**SP110 (Sp110 nuclear body protein), Homo sapiens**

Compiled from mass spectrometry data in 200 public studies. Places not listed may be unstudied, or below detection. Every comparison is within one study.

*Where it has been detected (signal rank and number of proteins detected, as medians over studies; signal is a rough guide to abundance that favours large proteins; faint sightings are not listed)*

  vertebra bone marrow | no. 670 of 5400 (1 study)
  pelvis bone marrow | no. 1100 of 5500 (1 study)
  OCI-Ly1 cells | no. 1400 of 7900 (1 study)
  RC-K8 cells | no. 1700 of 7800 (1 study)
  CD8+ T cell clones | no. 1000 of 2800 (1 study)
  hCMEC/D3 cells | no. 1200 of 3200 (1 study)
  CD8+ CAR-T cells | no. 1800 of 6400 (1 study)
  NB4 cells | no. 1400 of 3800 (1 study)
  THP-1 cells (Homo sapiens with Mycobacterium marinum) | no. 1300 of 3100 (1 study)
  N/TERT-1 keratinocytes | no. 2000 of 6900 (1 study)
  ovarian tumor | no. 2500 of 8900 (1 study)
  intermediate monocytes | no. 1700 of 4100 (1 study)
  head and neck squamous cell carcinoma tumor | no. 2600 of 9200 (1 study)
  HFF-1 cells (Homo sapiens with Human betaherpesvirus 5) | no. 2000 of 5100 (1 study)
  spleen | no. 1600 of 3200 (1 study)
  regulatory T cells | no. 1600 of 3100 (1 study)
  CD3+ T cells | no. 1600 of 3100 (1 study)
  chronic lymphocytic leukemia cells | no. 1900 of 4000 (2 studies, 1600 to 2100)
  skull bone marrow | no. 1900 of 4300 (1 study)
  melanoma | no. 2600 of 7300 (1 study)
  fibroblasts | no. 2700 of 7600 (1 study)
  conventional CD4+ T cells | no. 1700 of 3000 (1 study)
  monocyte-derived macrophages | no. 2100 of 4300 (3 studies, 1800 to 3600)
  THP-1 cells | no. 2600 of 6200 (3 studies, 2500 to 3600)
  mesenchymal stem cells | no. 2600 of 6300 (1 study)
  peripheral blood mononuclear cells | no. 2600 of 6100 (4 studies, 1400 to 4300)
  lymphoblastoid cells | no. 1800 of 2700 (1 study)
  pleura | no. 2600 of 5500 (1 study)
  blood neutrophils | no. 2200 of 3900 (6 studies, 950 to 2800)
  colorectal tumor | no. 3600 of 10000 (1 study)
  CD4+ T cells | no. 3200 of 7700 (2 studies, 2400 to 3900)
  CD34+ hematopoietic stem/progenitor cells | no. 3000 of 7000 (1 study)
  AML blasts | no. 2800 of 5800 (2 studies, 1900 to 3600)
  CD4+CCR6+ T cells | no. 2600 of 5000 (1 study)
  induced regulatory T cells | no. 2200 of 3500 (1 study)
  memory T cells | no. 2800 of 5500 (1 study)
  RKO cells | no. 3100 of 7000 (1 study)
  SW1990 cells | no. 3200 of 7000 (1 study)
  MCF7-TR cells | no. 2100 of 3100 (1 study)
  naive T cells | no. 2800 of 5400 (1 study)
  monocytes | no. 2400 of 3900 (1 study)
  1321N1 cells | no. 4100 of 11000 (1 study)
  TEX cells | no. 3200 of 6800 (1 study)
  CD4+ CAR-T cells | no. 2900 of 5100 (1 study)
  A549 cells | no. 3300 of 6900 (5 studies, 2700 to 6500)
  tumor | no. 3200 of 6200 (1 study)
  CD34+ bone marrow cells | no. 2600 of 4100 (1 study)
  CHME3 cells | no. 2500 of 3800 (1 study)
  T2 cells | no. 2800 of 4700 (1 study)
  mobilized peripheral blood CD34+ cells | no. 3700 of 8300 (1 study)
  KG-1 cells | no. 3200 of 6000 (1 study)
  MD55A3 cells | no. 3700 of 7700 (1 study)
  tonsil | no. 3000 of 5000 (1 study)
  SUM159PT cells | no. 3600 of 7200 (1 study)
  SK-MEL-28 cells | no. 4400 of 11000 (1 study)
  JJN-3 cells | no. 4000 of 8400 (1 study)
  peripheral blood AML blasts | no. 3200 of 5500 (1 study)
  breast tumor | no. 3000 of 4600 (1 study)
  iPSC-derived macrophages | no. 4200 of 9100 (1 study)
  THP-1 cells (Homo sapiens with Semliki Forest virus) | no. 3100 of 4900 (1 study)
  Jurkat cells | no. 3800 of 7600 (6 studies, 3000 to 5300)
  KYSE-270 cells | no. 4000 of 8300 (1 study)
  neutrophils | no. 3100 of 5000 (1 study)
  KBM-7 cells | no. 3900 of 7500 (1 study)
  T cells | no. 3200 of 5100 (3 studies, 2000 to 3500)
  cholangiocytes | no. 3900 of 7500 (1 study)
  lymphoma cell lines | no. 4300 of 9100 (1 study)
  pancreatic tumor | no. 4100 of 8200 (2 studies, 3400 to 4800)
  AML cells | no. 3500 of 6000 (1 study)
  RCC4 cells | no. 3700 of 6300 (1 study)
  HMC3 cells | no. 4200 of 8100 (2 studies, 3000 to 5300)
  MFM223 and MDA-MB-231 cells | no. 3900 of 6900 (1 study)
  leukemic stem/progenitor cells | no. 4100 of 7800 (1 study)
  Huh7 cells | no. 4000 of 7400 (1 study)
  HT-1080 cells | no. 4500 of 8900 (1 study)
  DKFZ-BT40 cells | no. 3600 of 5600 (1 study)
  HMy2.C1R cells | no. 4200 of 7700 (1 study)
  HT-29 cells | no. 4600 of 9100 (3 studies, 4500 to 5100)
  MIA PaCa-2 cells | no. 4100 of 7000 (1 study)
  hTERT RPE-1 cells | no. 4300 of 7800 (2 studies, 4000 to 4700)
  pericytes | no. 4000 of 6500 (1 study)
  A375R cells | no. 3700 of 5600 (1 study)
  K562 cells | no. 4300 of 7500 (2 studies, 3300 to 5300)
  DAOY cells | no. 4200 of 7000 (1 study)
  pericytes (Homo sapiens with Severe acute respiratory syndrome coronavirus 2) | no. 4000 of 6500 (1 study)
  A375 cells | no. 4300 of 7400 (2 studies, 3400 to 5200)
  PANC-1 cells | no. 4600 of 8400 (1 study)
  pericytes (Homo sapiens with Human immunodeficiency virus 1 with Severe acute respiratory syndrome coronavirus 2) | no. 4100 of 6500 (1 study)
  SD-1 cells | no. 3900 of 5700 (1 study)
  breast | no. 3900 of 5900 (1 study)
  Calu-3 cells (Homo sapiens with Severe acute respiratory syndrome coronavirus 2) | no. 4400 of 7400 (3 studies, 3800 to 4900)
  pelvis | no. 3800 of 5400 (1 study)
  SU.86.86 cells | no. 4600 of 7900 (1 study)
  1BR3-hTERT cells | no. 4400 of 7400 (1 study)
  MCF7 and T47D cells | no. 4500 of 7400 (1 study)
  NCI-H929 cells | no. 4800 of 8500 (1 study)
  MCF7 cells | no. 4700 of 8200 (2 studies, 4300 to 5200)
  KG-1a cells | no. 4100 of 6000 (1 study)
  Calu-3 cells | no. 4600 of 7400 (2 studies, 4200 to 5000)
  NALM-6 cells | no. 4800 of 8100 (1 study)
  foreskin fibroblasts | no. 5000 of 8800 (1 study)
  umbilical vein endothelial cells | no. 4300 of 6500 (1 study)
  HFFF2 cells | no. 4400 of 6700 (1 study)
  SK-MEL-2 cells | no. 4400 of 6600 (1 study)
  induced pluripotent stem cells | no. 4600 of 7100 (1 study)
  MDA-MB-468 cells | no. 5100 of 8800 (2 studies, 4400 to 5800)
  kidney tubular epithelial cells | no. 5200 of 9200 (1 study)
  DLD-1 cells | no. 5000 of 8100 (2 studies, 4200 to 5800)
  pancreatic cancer cells | no. 4700 of 7000 (2 studies, 4100 to 5200)
  U937 cells | no. 4700 of 7300 (1 study)
  HaCaT cells (Homo sapiens with Human alphaherpesvirus 1) | no. 4500 of 6600 (1 study)
  cultured breast cell line | no. 4700 of 6900 (1 study)
  WM239A cells | no. 4800 of 7200 (1 study)
  mammary xenograft tumor (Homo sapiens with Mus musculus) | no. 5100 of 8300 (1 study)
  valve interstitial cells | no. 5000 of 7600 (1 study)
  lung | no. 5800 of 9800 (2 studies)
  HepG2 cells | no. 5400 of 8400 (2 studies, 4300 to 6500)
  SEM cells | no. 5300 of 8100 (1 study)
  embryoid bodies | no. 5600 of 8900 (1 study)
  MDA-MB-231 cells | no. 5600 of 8500 (2 studies, 5200 to 5900)
  HCT116 cells | no. 6200 of 9900 (2 studies, 5100 to 7200)
  PSN1 cells | no. 5900 of 8900 (1 study)
  HEK293 cells | no. 6000 of 9200 (2 studies, 5100 to 6900)
  embryonic stem cells | no. 6000 of 8900 (1 study)
  SH-SY5Y cells | no. 6200 of 9400 (1 study)
  LNCaP cells | no. 6000 of 8800 (1 study)
  SNU-C5 cells (Homo sapiens with Escherichia coli) | no. 6300 of 9100 (1 study)

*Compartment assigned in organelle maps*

  chromatin | U2OS cells, THP-1 cells
  nucleus | NCI-H1975 cells, NCI-H2009 cells, NCI-H727 cells
  high-density nucleosol, including ribosome | MCF7 cells, NCI-H322 cells, U251 cells

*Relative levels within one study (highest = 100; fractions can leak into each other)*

  biliary tract cancer cell lines 100, upper aerodigestive tract cancer cell lines 81, pleura cancer cell lines 80, skin cancer cell lines 61, down to prostate cancer cell lines 25
  HCC70 cells 100, LCC2 cells 83, SK-BR-3 cells 72, HCC1187 cells 66, down to MCF7 cells 44
  MDA-MB-453 cells 100, SUM185PE cells 50, MDA-MB-231 cells 42, HCC1937 cells 40, down to HCC2157 cells 19
  Kupffer cells 100, liver sinusoidal endothelial cells 14, hepatocytes 11, hepatic stellate cells 5
  RKO cells 100, HT-29 cells 54, induced pluripotent stem cells 50
  SK-MEL-3 cells 100, RPMI-7951 cells 28, G-361 cells 24, SH-4 cells 19, down to A375 cells 10
  COG-LL-356h cells 100, CCRF-SB cells 91, TALL-104 cells 85, MN-60 cells 60, down to 697 cells 28
  Jurkat cells 100, CAL-33 cells 63, SK-N-AS cells 47, HEK293T cells 34
  RPE1 cells 100, U2OS cells 55, HCT116 cells 39, HEK293T cells 8
  SW1990 cells 100, Panc 10.05 cells 39, AsPC-1 cells 11, MIA PaCa-2 cells 8, down to PANC-1 cells 1

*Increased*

  IFNα (500 U/ml, 16 h) vs no IFNα, in V5-EGFP expressing cells [human A549 cells expressing doxycycline-induced V5-tagged proteins]: quantified only in EGFP IFN (n=3)
  interferon alpha (500 U/mL, 16 h) vs untreated, in eGFP-expressing cells [human A549 cells with doxycycline-induced expression of a V5-tagged protein]: quantified only in eGFP IFN (n=3)
  influenza A virus infection (18 h) vs mock [human A549 cells]: 2.6× (n=3)
  wild-type IFN-beta 10x vs mock [human A549 lung epithelial cells carrying an ISG15-promoter Renilla reporter (AIR cells)]: 11× (n=3)
  IFN-beta deltaS13 1x vs mock [human A549 lung epithelial cells carrying an ISG15-promoter Renilla reporter (AIR cells)]: 9× (n=3)
  IFN-beta deltaS13 10x vs mock [human A549 lung epithelial cells carrying an ISG15-promoter Renilla reporter (AIR cells)]: 14× (n=3)
  IFN-beta deltaS13 vs wild-type IFN-beta, both at 1x dose [human A549 lung epithelial cells carrying an ISG15-promoter Renilla reporter (AIR cells)]: 1.9× (n=3)
  nsp15 K290A EndoU mutant vs wild-type SARS-CoV-2 (72 h) [human stem cell-derived lung alveolar type II epithelial cells]: 1.9× (n=3)
  interferon gamma vs untreated [human blood outgrowth endothelial cells grown in culture]: 7.1× (n=3)
  interferon gamma vs untreated [cultured human brain endothelial cells]: 7.5× (n=3)
  TNFa-mix vs untreated [human Caco-2 cells]: quantified only in TNFa-mix (n=6)
  ancestral SARS-CoV-2 (3 days) vs UV-inactivated ancestral virus [human Calu-3 lung adenocarcinoma cells]: 2.5× (n=3)
  ancestral SARS-CoV-2 (3 days) vs not infected [human Calu-3 lung adenocarcinoma cells]: 2.6× (n=3)
  alpha variant SARS-CoV-2 (3 days) vs not infected [human Calu-3 lung adenocarcinoma cells]: 2.7× (n=3)
  ancestral SARS-CoV-2 (7 days) vs UV-inactivated ancestral virus [human Calu-3 lung adenocarcinoma cells]: 3.5× (n=3); this study has 2 more such comparisons
  interferon gamma vs untreated [cultured human cardiac endothelial cells]: 6× (n=3)
  100 U interferon-beta vs vehicle at time point 7 [primary human CD4 T cells]: 2.1× (n=4)
  1000 U interferon-beta vs vehicle at time point 7 [primary human CD4 T cells]: 2.1× (n=4)
  96 h after BCR stimulation vs before stimulation [primary chronic lymphocytic leukemia B cells from peripheral blood of patients, cultured ex vivo]: 2× (n=6)
  interferon gamma (600 ng/ml, 48 h) vs DMSO vehicle control [colorectal cancer patient-derived organoid cells expanded in culture]: 4.4× (n=3)
  embryoid body differentiation vs undifferentiated stem cells [embryoid bodies differentiated from human HS980 embryonic stem cells vs human HS980 embryonic stem cells]: 1.3× (n=3)
  toxic epidermal necrolysis vs healthy skin [pan-cytokeratin-positive keratinocytes laser-microdissected from FFPE skin biopsies of people]: 3.2× (n=5)
  Sendai virus infection vs uninfected [subcellular fractions of human fibroblast cells]: 1.6× (n=3)
  Sendai virus (6 h) vs uninfected [human fibroblast cells]: 1.4× (n=2)
  Sendai virus (8 h) vs uninfected [human fibroblast cells]: 1.9× (n=2)
  HSV-1 infection 72 h vs 0 h [human gingival fibroblasts cultured in vitro]: 1.5× (n=3)
  IL-1β vs vehicle control [human HaCaT keratinocyte cell pellets]: 6× (n=5)
  TNF-α vs vehicle control [human HaCaT keratinocyte cell pellets]: 7.9× (n=5)
  USP18 knockout vs wild type, both treated with IFN [human HAP1 cells]: 4.1× (n=3)
  IFNα2a vs untreated, in USP18 knockout [human HAP1 cells]: quantified only in KO + IFN (n=3)
  IFNγ vs untreated [human HAP1 wild-type cells]: 2.2× (n=3)
  IFNγ vs untreated, in TAP2 knockout cells [human HAP1 TAP2 knockout cells]: 1.8× (n=3)
  HCMV infection (48 h) vs mock, in wild-type cells [human HFF-1 foreskin fibroblasts]: 4.1× (n=4)
  heat-inactivated MVA (18 h) vs mock-infected [human HFFF-TERT telomerase-immortalised foreskin fibroblasts]: 2.7× (n=2)
  venetoclax-azacitidine resistant subline vs parental [human HL-60 acute myeloid leukemia cells]: 2.1× (n=4)
  Torin2 (24 h) vs DMSO [human HMC3 microglial cells]: 2.4× (n=3)
  50 µM mitragynine (24 h) vs DMSO vehicle [human HT-29 colorectal adenocarcinoma cells]: 2.6× (n=5)
  interferon gamma vs untreated [cultured human umbilical vein endothelial cells]: 6.6× (n=3)
  passage 0 vs day 17 of differentiation [human induced pluripotent stem cells differentiated into keratinocytes in culture]: 4.1× (n=5)
  interferon gamma vs untreated [cultured human kidney endothelial cells]: 6.5× (n=3)
  interferon gamma vs untreated [cultured human liver endothelial cells]: 8× (n=3)
  interferon gamma vs untreated [cultured human lung endothelial cells]: 6.9× (n=3)
  CDS2 knockout vs control sgRNA [human MCF7 breast cancer cells]: 1.6× (n=4)
  IFNγ (250 U/ml, 48 h) vs untreated [human MD55A3 melanoma cells]: 5.1× (n=2)
  palbociclib (7 days) vs DMSO, in serum-containing medium [human MDA-MB-231 breast cancer cells]: 1.4× (n=2)
  M1 polarization (LPS + IFN-gamma) vs M2 polarization (IL-4 + IL-13) [in vitro polarized macrophages derived from blood monocytes of healthy donors]: 24× (n=3)
  SARS-CoV-2 infection (72 h) vs mock infection [primary human nasal epithelial cells differentiated at air-liquid interface]: 2.1× (n=6)
  IFN-γ (24 h) vs no IFN-γ, both with negative control siRNA [human NCI-H1944 lung adenocarcinoma cells]: 2.1× (n=3)
  IFN-γ (48 h) vs no IFN-γ, both with negative control siRNA [human NCI-H1944 lung adenocarcinoma cells]: 2× (n=3)
  IFN-γ (24 h) vs no IFN-γ, both with PTP4A1 siRNA [human NCI-H1944 lung adenocarcinoma cells]: 2.3× (n=3)
  IFN-γ (48 h) vs no IFN-γ, both with PTP4A1 siRNA [human NCI-H1944 lung adenocarcinoma cells]: 1.9× (n=3)
  PRLX-93936 (500 nM, 10 h) vs DMSO [human PANC-1 pancreatic cancer cells]: 1.7× (n=3)
  500 nM brequinar (7 days) vs DMSO [human PaTu-8902 pancreatic cancer cells]: 2.5× (n=3)
  palbociclib alone (enlarged) vs palbociclib plus Torin1 for 6 days [human RPE1 cells arrested in G1 with palbociclib]: 1.8× (n=3)
  enlarged cells vs contact-inhibited cells, both in palbociclib for 6 days [human RPE1 cells arrested in G1 with palbociclib]: 1.7× (n=3)
  500 nM decitabine vs untreated [human SKOV3-IP1 ovarian cancer cells]: 2.1× (n=3)
  IFNγ priming vs no priming, both infected with EPEC-0 for 2 h [human SNU-C5 colorectal cancer cells]: 3× (n=2)
  IFNγ priming vs no priming, both infected with EPEC-1 for 2 h [human SNU-C5 colorectal cancer cells]: 2.8× (n=2)
  Semliki Forest virus infection vs mock [human THP-1 cells]: 11× (n=4)
  interferon alpha (10 ng/mL, 16 h) vs untreated [human THP-1 monocytic cells]: 2.5× (n=3)
  heat-inactivated MVA (12 h) vs mock-infected (12 h) [PMA-differentiated human THP-1 macrophages]: 4.1× (n=2)
  tRNALeu(TAA) transfection vs no tRNA, both with 100 nM camptothecin [human TOV-112D ovarian cancer cells treated with transfection reagent]: 6.6× (n=3)
  temozolomide for 6 days vs untreated [human U251 glioblastoma cells under continuous temozolomide treatment]: 2.1× (n=5)
  H2O2 (60 min) vs untreated [chromatin fraction of human U2OS cells]: 1.6× (n=4)

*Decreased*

  22Rv1 prostate cancer cells vs benign RWPE-1 cells, both in MEM [human 22Rv1 prostate cancer cells vs human RWPE-1 benign prostate epithelial cells]: quantified only in RWPE-1 MEM (n=3)
  RTCB knockout vs non-targeting control, both pre-treated with interferon alpha [human A549 lung adenocarcinoma cells pre-treated with interferon alpha]: 1.9× (n=4)
  EBV infection (4 days) vs uninfected [primary B cells isolated from human peripheral blood and cultured]: 1.9× (n=3)
  EBV infection (7 days) vs uninfected [primary B cells isolated from human peripheral blood and cultured]: 2.3× (n=3)
  EBV infection (14 days) vs uninfected [primary B cells isolated from human peripheral blood and cultured]: 2.8× (n=3)
  EBV infection (28 days) vs uninfected [primary B cells isolated from human peripheral blood and cultured]: 3.2× (n=3)
  embryoid bodies vs iPSCs [embryoid bodies differentiated from human hi12 iPSCs vs human hi12 induced pluripotent stem cells]: 4.5× (n=3)
  embryoid body differentiation vs undifferentiated stem cells [embryoid bodies differentiated from human H9 embryonic stem cells vs human H9 embryonic stem cells]: 1.9× (n=3)
  gefitinib-resistant HCC827/GR vs parental HCC827 [human HCC827 lung adenocarcinoma cells]: 2× (n=3)
  iPSC 201B7 vs parental dermal fibroblasts [human induced pluripotent stem cells 201B7 vs human dermal fibroblasts HDF1388 in culture]: 2.7× (n=3)
  LNCaP prostate cancer cells vs benign RWPE-1 cells, both in MEM [human LNCaP prostate cancer cells vs human RWPE-1 benign prostate epithelial cells]: quantified only in RWPE-1 MEM (n=3)
  long-term estrogen-deprived (LTED) cells in their own estrogen-free medium vs parental cells in normal medium [human MCF7 breast cancer cells]: 2.9× (n=3)
  tamoxifen-resistant (TAMR) cells with 4-hydroxytamoxifen vs parental cells in normal medium [human MCF7 breast cancer cells]: 2.3× (n=3)
  long-term estrogen deprivation vs parental regular medium [human MCF7 breast cancer cells]: 2.3× (n=3)
  day 2 vs day 0 of adipogenic induction, no inhibitor [human mesenchymal stem cells during induced adipogenic differentiation]: 1.8× (n=3)
  M2a (M-CSF, then IL-4 and IL-13) vs M1 (GM-CSF, then LPS and IFN-γ) [primary human monocyte-derived macrophages differentiated in vitro from blood CD14+ monocytes]: quantified only in M1 (n=4)
  M2c (M-CSF, then IL-10) vs M1 (GM-CSF, then LPS and IFN-γ) [primary human monocyte-derived macrophages differentiated in vitro from blood CD14+ monocytes]: quantified only in M1 (n=4)
  radioresistant OE33R vs parental radiosensitive OE33P [human OE33 oesophageal adenocarcinoma cells]: 2.5× (n=4)
  wheldone (1 µM, 24 h) vs DMSO [human OVCAR3 ovarian cancer cells]: 1.6× (n=3)
  10 µM TBBPA vs DMSO (8 days) [in vitro differentiated human SGBS adipocytes]: quantified only in DMSO 8 days (n=4)
  10 µM TCBPA vs DMSO (8 days) [in vitro differentiated human SGBS adipocytes]: quantified only in DMSO 8 days (n=4)
  10 µM TCBPS vs DMSO (8 days) [in vitro differentiated human SGBS adipocytes]: quantified only in DMSO 8 days (n=4)
  TBXT-inhibiting DARPin D4 vs control DARPin E3_5, both with non-targeting sgRNA [human UM-Chor1 chordoma cells expressing Cas9]: 3.1× (n=3)
  TBXT-inhibiting DARPin D4 vs control DARPin E3_5, both with IGFBP3 knockout [human UM-Chor1 chordoma cells expressing Cas9]: 3× (n=3)

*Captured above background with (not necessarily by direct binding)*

  modified AMANZI A RNA pull-down vs sense control RNA pull-down [RNA pull-downs from nuclear extract of human cultured cells]: quantified only in AMANZI A modified (n=3)
  unmodified AMANZI A RNA pull-down vs sense control RNA pull-down [RNA pull-downs from nuclear extract of human cultured cells]: quantified only in AMANZI A unmodified (n=3)
  AMANZI G RNA pull-down vs sense control RNA pull-down [RNA pull-downs from nuclear extract of human cultured cells]: quantified only in AMANZI G (n=3)
  H3K9me3-targeted ProtA-Turbo vs IgG-targeted control [streptavidin pull-downs after antibody-targeted ProtA-Turbo biotinylation in human U937 cells]: 5× (n=3)

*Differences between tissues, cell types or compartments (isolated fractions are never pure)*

  nucleus vs cytosol, resting cells [Homo sapiens CD4+ T cells]: 9.4× higher (n=3)
  RKO cells vs iPSCs [Homo sapiens]: 2× higher (n=3)

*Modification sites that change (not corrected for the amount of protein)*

  K199 acetylation (Q9HB58): catalytically inactive HDAC1 transgene vs wild type [human HAP1 cells]: 2.1× higher (n=3)
  K199 acetylation (Q9HB58): catalytically inactive HDAC2 transgene vs wild type [human HAP1 cells]: 2.1× higher (n=3)
  K199 acetylation (Q9HB58): HDAC2 knockout with catalytically inactive HDAC2 vs wild type [human HAP1 cells]: 1.8× higher (n=3)
  K199 acetylation (Q9HB58): KANSL2 knockout vs wild type [human JJN3 multiple myeloma cells]: 1.3× lower (n=4)
  K321 acetylation (Q9HB58): catalytically inactive HDAC2 transgene vs wild type [human HAP1 cells]: 1.9× higher (n=3)
  S148 phosphorylation (Q9HB58): additional 10% serum (10 min) vs untreated [human SU-DHL-4 cells]: 170× higher (n=4)
  S150 phosphorylation (Q9HB58): 10% serum (10 min) vs untreated [human cardiac myocytes (HCM) in culture]: 4.4× lower (n=4)
  S150 phosphorylation (Q9HB58): 10% serum (10 min) vs untreated [human ML-1 cells]: 2.2× lower (n=4)
  S173 phosphorylation (Q9HB58): 10% serum (10 min) vs untreated [human ML-1 cells]: 35× higher (n=4)
  S175 phosphorylation (Q9HB58): SCF (8 min) vs untreated [human skin-derived mast cells cultured from skin]: quantified only in SCF 8 min (n=3)
  S175 phosphorylation (Q9HB58): SCF (8 min) vs untreated [human skin-derived mast cells cultured from foreskin tissue]: quantified only in SCF 8 min (n=3)
  S177 phosphorylation (Q9HB58): 10% serum (10 min) vs untreated [human MIA PaCa-2 cells]: 32× higher (n=4)
  S194 phosphorylation (Q9HB58): copanlisib plus subasumstat (24 h) vs vehicle control (24 h) [human pancreatic ductal adenocarcinoma cells]: 2.8× higher (n=3)
  S244 phosphorylation (Q9HB58): hypoxia and glucose deprivation vs normoxia and glucose-replete [human 5637 bladder cancer cells]: 2.5× lower (n=3)
  S244 phosphorylation (Q9HB58): RICTOR shRNA vs scrambled shRNA, both not irradiated [human ACHN kidney cancer cells with RICTOR shRNA vs human ACHN kidney cancer cells with scrambled shRNA]: 2.8× higher (n=4)
  S244 phosphorylation (Q9HB58): M2a (M-CSF, then IL-4 and IL-13) vs M1 (GM-CSF, then LPS and IFN-γ) [primary human monocyte-derived macrophages differentiated in vitro from blood CD14+ monocytes]: 12× lower (n=4)
  S256 phosphorylation (Q9HB58): long-term oestrogen deprivation (LTED) vs estradiol-supplemented wild type [human MCF7 breast cancer cells]: 8.5× lower (n=3)
  S256 phosphorylation (Q9HB58): M2a (M-CSF, then IL-4 and IL-13) vs M1 (GM-CSF, then LPS and IFN-γ) [primary human monocyte-derived macrophages differentiated in vitro from blood CD14+ monocytes]: 9.6× lower (n=4)
  S256 phosphorylation (Q9HB58): cisplatin for 24 h vs untreated, V5 control cells [human OVCAR5 ovarian cancer cells]: 3.7× higher (n=4)
  S256 phosphorylation (Q9HB58): cisplatin for 24 h vs untreated, V5-CT45 cells [human OVCAR5 ovarian cancer cells]: 2.8× higher (n=4)
  S256 phosphorylation (Q9HB58): USP7 inhibitor (4 h) vs untreated [human retinal pigment epithelial cells]: 1.4× lower (n=2)
  S256 phosphorylation (Q9HB58): okadaic acid vs untreated [human retinal pigment epithelial cells]: 1.4× lower (n=3)
  S273 phosphorylation (Q9HB58): DYRK1B-SFB overexpression (doxycycline, 36 h) vs DYRK1B control line [human RPE1 epithelial cells]: 1.6× lower (n=2)
  S296 phosphorylation (Q9HB58): 30 min anti-IgM stimulation vs unstimulated, both with DMSO solvent [human BL-2 Burkitt lymphoma cells]: 1.9× lower (n=2)
  S380 phosphorylation (Q9HB58): 30 min anti-IgM stimulation vs unstimulated, both with DMSO solvent [human BL-2 Burkitt lymphoma cells]: 1.7× lower (n=2)
  S380 phosphorylation (Q9HB58): vvDD-IL2 vaccinia virus infection vs mock [human PANC-1 pancreatic carcinoma cells]: 1.3× lower (n=4)
  S380 phosphorylation (Q9HB58): USP7 inhibitor (2 h) vs untreated [human retinal pigment epithelial cells]: 1.3× lower (n=3)
  Y100 phosphorylation (Q9HB58): 10% serum (10 min) vs untreated [human BT-474 cells]: 2.3× lower (n=4)
  Y100 phosphorylation (Q9HB58): 10% serum (10 min) vs untreated [human HaCaT cells]: 4.4× lower (n=4)